Title: Protein changes between muscle-invasive and low-grade non-invasive human urothelial bladder tumours

Fresh-frozen tumour tissue from bladder cancer patients was compared between tumours invading the muscle wall or perivesical tissue (stage pT2-T3, grade 3) and non-invasive low-grade papillary tumours (pTa, grade 1). Proteins were measured by label-free data-independent LC-MS/MS with ion mobility. Stage and grade differ together here, and invasive samples may contain more stroma and infiltrating cells.

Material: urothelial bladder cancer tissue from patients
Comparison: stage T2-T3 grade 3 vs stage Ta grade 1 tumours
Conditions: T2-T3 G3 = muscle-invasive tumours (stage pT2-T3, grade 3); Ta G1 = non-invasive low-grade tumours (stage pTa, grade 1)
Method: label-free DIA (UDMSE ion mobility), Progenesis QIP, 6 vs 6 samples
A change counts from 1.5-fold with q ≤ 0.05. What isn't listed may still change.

Of 1566 proteins compared, 118 were higher and 76 lower in “T2-T3 G3” than in “Ta G1”.

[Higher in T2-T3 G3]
gene	accession	factor	same_direction_in	q
H3C1	P68431	360x	6/6	0.0002
CRKL	P46109	89x	3/3	0.03
SERPINF2	P08697	70x	6/6	0.01
C8B	P07358	68x	6/6	0.0002
H3-3A/H3-5/H3Y1	P84243	58x	6/6	0.003
GALK1	P51570	41x	6/6	0.009
CPA3	P15088	34x	6/6	0.0002
NIT1	Q86X76	31x	6/6	0.0002
GDPD3	Q7L5L3	18x	6/6	0.04
OTUB1	Q96FW1	15x	6/6	0.03
NNMT	P40261	14x	6/6	0.002
RAP1A	P62834	14x	6/6	0.05
PADI4	Q9UM07	13x	6/6	0.03
DEFA1/DEFA3	P59665	13x	6/6	0.02
PPP2R2B	Q00005	13x	6/6	0.01
TCEA1	P23193	12x	6/6	0.03
RAB15	P59190	12x	6/6	0.007
SNRPB/SNRPN	P14678	12x	6/6	0.02
C1QA	P02745	10x	6/6	0.02
LYPLA1	O75608	9.8x	6/6	0.04
RALA	P11233	9.8x	6/6	0.001
GOLPH3	Q9H4A6	9.8x	6/6	0.009
NXN	Q6DKJ4	9x	6/6	0.007
GBP2	P32456	8.8x	6/6	0.03
CLIC3	O95833	8.7x	6/6	0.03
HMGB3	O15347	8.5x	6/6	0.04
IGHV7-4-1	A0A0J9YVY3	7.9x	6/6	0.04
ADK	P55263	7.4x	6/6	0.04
GNAT3	A8MTJ3	7.3x	5/6	0.04
C1QC	P02747	7.2x	6/6	0.03
ITGAM	P11215	7.2x	6/6	0.02
LGALS4	P56470	7.1x	6/6	0.03
RHOC	P08134	7x	6/6	0.03
TUBB8B	A6NNZ2	6.8x	6/6	0.03
GNA11	P29992	6.8x	6/6	0.04
PSMD7	P51665	6.6x	6/6	0.005
C6	P13671	6.3x	6/6	0.02
LHPP	Q9H008	5.9x	6/6	0.01
DNPEP	Q9ULA0	5.9x	6/6	0.005
MTHFD1L	Q6UB35	5.9x	6/6	0.005
HTRA1	Q92743	5.6x	6/6	0.01
DBT	P11182	5.6x	6/6	0.01
ISOC2	Q96AB3	5.6x	6/6	0.04
UBE2N	P61088	5.6x	6/6	0.02
ADH1C	P00326	5.6x	6/6	0.03
SEC24C	P53992	5.5x	6/6	0.01
DPP9	Q86TI2	5.2x	6/6	0.02
AGR2	O95994	5x	6/6	0.03
SNRPD1	P62314	5x	6/6	0.03
UGT1A5	P35504	5x	6/6	0.03
IPO4	Q8TEX9	4.6x	6/6	0.04
NAA10	P41227	4.6x	6/6	0.05
LARS1	Q9P2J5	4.4x	6/6	0.003
APOL2	Q9BQE5	4.4x	6/6	0.01
DDX3Y	O15523	4.1x	6/6	0.01
TSPO	P30536	4x	6/6	0.03
TRIM23	P36406	4x	6/6	0.03
ALOX5AP	P20292	3.9x	6/6	0.03
TYMP	P19971	3.9x	6/6	0.005
RPN2	P04844	3.7x	6/6	0.003
LINC01547	P58512	3.6x	6/6	0.02
ETFBKMT	Q8IXQ9	3.6x	6/6	0.01
HSP90AB4P	Q58FF6	3.5x	6/6	0.04
KLF1	Q13351	3.4x	6/6	0.02
GNAI1	P63096	3.4x	6/6	0.03
RRAGB/RRAGA	Q5VZM2	3.4x	6/6	0.02
UGT1A10/UGT1A7	Q9HAW8	3.3x	6/6	0.02
SRM	P19623	3.3x	6/6	0.04
ACO1	P21399	3.3x	6/6	0.01
POSTN	Q15063	3.3x	6/6	0.05
NQO1	P15559	3.2x	6/6	0.01
NAMPT	P43490	3.1x	6/6	0.004
ANKMY1	Q9P2S6	3x	6/6	0.04
GMPS	P49915	2.9x	6/6	0.02
ARL1	P40616	2.9x	6/6	0.04
P4HA1	P13674	2.9x	6/6	0.05
POLI	Q9UNA4	2.9x	6/6	0.005
SURF4	O15260	2.8x	6/6	0.02
WDR31	Q8NA23	2.8x	6/6	0.03
JUP	P14923	2.8x	6/6	0.009
HMGB1	P09429	2.7x	6/6	0.008
NME2	P22392	2.7x	6/6	0.01
IPO7	O95373	2.5x	6/6	0.03
STOM	P27105	2.3x	6/6	0.01
PPP1CC	P36873	2.3x	6/6	0.03
APMAP	Q9HDC9	2.2x	6/6	0.02
HSD17B2	P37059	2.2x	6/6	0.03
PGLYRP2	Q96PD5	2.2x	6/6	0.04
RNASE3	P12724	2.2x	6/6	0.02
RPS24	P62847	2.1x	6/6	0.03
HYOU1	Q9Y4L1	2.1x	6/6	0.02
RAB14	P61106	2.1x	6/6	0.01
LCP1	P13796	2.1x	6/6	0.008
PRG2	P13727	2.1x	6/6	0.04
AARS1	P49588	2.1x	6/6	0.009
CCDC141	Q6ZP82	2x	6/6	0.01
HLA-G	P17693	2x	6/6	0.04
TARDBP	Q13148	2x	6/6	0.05
LYZ	P61626	2x	6/6	0.05
ESYT1	Q9BSJ8	2x	6/6	0.02
EEF1A1P5/EEF1A1	Q5VTE0	1.9x	6/6	0.03
COPG1	Q9Y678	1.9x	6/6	0.008
ACADM	P11310	1.9x	6/6	0.04
PTBP1	P26599	1.9x	6/6	0.04
LZTS2	Q9BRK4	1.9x	6/6	0.04
ATP5F1D	P30049	1.9x	6/6	0.03
CYB5R3	P00387	1.9x	6/6	0.05
PSMD14	O00487	1.9x	6/6	0.04
APRT	P07741	1.8x	6/6	0.03
RAB10	P61026	1.8x	6/6	0.05
TRMT6	Q9UJA5	1.7x	6/6	0.04
SYNCRIP	O60506	1.7x	6/6	0.03
PRMT1	Q99873	1.7x	6/6	0.04
HSP90AA5P	Q58FG0	1.6x	6/6	0.03
PCBP2	Q15366	1.6x	6/6	0.03
EEF2	P13639	1.6x	6/6	0.03
TAGLN2	P37802	1.6x	6/6	0.05

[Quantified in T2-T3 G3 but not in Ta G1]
gene	accession	replicates_detected
EMC2	Q15006	6/6

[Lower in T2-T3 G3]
gene_name	protein_id	factor	same_direction_in	q
GFUS	Q13630	27x	5/5	0.008
SNCG	O76070	12x	6/6	0.009
ACTA1	P68133	12x	5/5	0.04
RPL21	P46778	9.1x	6/6	0.02
RAB3C	Q96E17	8x	6/6	0.002
RAB3A	P20336	7.4x	6/6	0.02
CCDC180	Q9P1Z9	7.3x	6/6	0.0004
SULT1A1/SULT1A2	P50225	7.3x	5/6	0.01
CISD2	Q8N5K1	5.2x	6/6	0.03
DHRS2	Q13268	4.2x	6/6	0.005
EXOC8	Q8IYI6	4.1x	6/6	0.03
SHFL	Q9NUL5	4x	6/6	0.03
PPA2	Q9H2U2	3.9x	6/6	0.006
CTNNA2	P26232	3.7x	6/6	0.01
HNRNPDL	O14979	3.4x	6/6	0.01
RAB39A	Q14964	3.4x	6/6	0.008
HEXB	P07686	3.4x	6/6	0.03
C1QBP	Q07021	3.2x	6/6	0.05
CTSE	P14091	3.2x	6/6	0.04
CAST	P20810	3.2x	6/6	0.03
DRG2	P55039	3.1x	6/6	0.02
RPL3	P39023	2.9x	6/6	0.01
ADIRF	Q15847	2.8x	6/6	0.006
KRT7	P08729	2.8x	6/6	0.01
RILP	Q96NA2	2.7x	6/6	0.03
GFAP	P14136	2.7x	6/6	0.01
FLYWCH2	Q96CP2	2.7x	6/6	0.05
CROCC	Q5TZA2	2.6x	6/6	0.007
CCDC186	Q7Z3E2	2.6x	6/6	0.04
HNRNPC	P07910	2.5x	6/6	0.03
PFN2	P35080	2.3x	6/6	0.05
KRT19/KRT37	P08727	2.2x	6/6	0.02
COX4I1	P13073	2.2x	6/6	0.03
CNTNAP4	Q9C0A0	2.2x	6/6	0.009
GPX4	P36969	2.2x	6/6	0.03
RRM2	P31350	2.2x	6/6	0.005
EPS8L2	Q9H6S3	2.2x	6/6	0.03
NIBAN2	Q96TA1	2.2x	6/6	0.02
IFT172	Q9UG01	2.2x	6/6	0.02
PABPC4	Q13310	2.1x	6/6	0.03
GSTK1	Q9Y2Q3	2.1x	6/6	0.01
FABP5/FABP5P3	Q01469	2.1x	6/6	0.01
PPA1	Q15181	2.1x	6/6	0.02
DLST	P36957	2.1x	6/6	0.04
KRT8	P05787	2.1x	6/6	0.02
SSBP1	Q04837	2.1x	6/6	0.05
ATP6V1B2	P21281	2.1x	6/6	0.03
AMBP	P02760	2x	6/6	0.03
HBE1	P02100	2x	6/6	0.04
TINAGL1	Q9GZM7	2x	6/6	0.01
AOC3	Q16853	1.9x	6/6	0.03
FAU	P62861	1.9x	6/6	0.03
CCDC85B	Q15834	1.9x	6/6	0.03
GOT2	P00505	1.8x	6/6	0.02
ADGRF2P	Q8IZF7	1.8x	6/6	0.04
PARK7	Q99497	1.8x	6/6	0.009
ERLIN2	O94905	1.8x	6/6	0.04
CTNND1	O60716	1.8x	6/6	0.03
SEPTIN9	Q9UHD8	1.8x	6/6	0.04
CAPS	Q13938	1.8x	6/6	0.02
TUBB8	Q3ZCM7	1.7x	6/6	0.04
PSMA1	P25786	1.7x	6/6	0.04
EML2	O95834	1.7x	6/6	0.02
GC	P02774	1.7x	6/6	0.03
UGDH	O60701	1.7x	6/6	0.05
PGK1	P00558	1.7x	6/6	0.03
DNM1L	O00429	1.7x	6/6	0.04
PA2G4	Q9UQ80	1.6x	6/6	0.03
ACTN2	P35609	1.6x	6/6	0.02
SH3BGRL3	Q9H299	1.6x	6/6	0.04
YWHAE	P62258	1.6x	6/6	0.03
FKBP1A	P62942	1.6x	6/6	0.03
RHOG	P84095	1.6x	6/6	0.04
UGP2	Q16851	1.5x	6/6	0.03
CYB5R1	Q9UHQ9	1.5x	6/6	0.03
TUBA4A	P68366	1.5x	6/6	0.04

Nicotinamide N-methyltransferase (NNMT), galactokinase (GALK1), HTRA1 and complement C1q subunit A are higher in muscle-invasive tumours, as are neutrophil defensins, PADI4, guanylate-binding protein 2 and mast-cell CPA3, pointing to inflammatory infiltration. Keratins 7 and 8 are lower, which may reflect a smaller epithelial share or loss of urothelial differentiation, and the neuronal-type proteins gamma-synuclein, RAB3A, RAB3C and catenin alpha-2 are also lower. Plasma proteins such as alpha-2-antiplasmin and complement C8B may partly reflect blood content of the tissue.